# APZ42_011710 – Fructose-bisphosphatase, Daphnia magna

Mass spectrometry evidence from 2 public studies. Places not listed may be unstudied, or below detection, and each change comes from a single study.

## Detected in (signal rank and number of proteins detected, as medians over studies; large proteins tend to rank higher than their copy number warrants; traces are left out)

- gut [no. 540 of 5000 (1 study)]
- whole body [no. 560 of 4400 (1 study)]
- whole organism [no. 820 of 2300 (1 study)]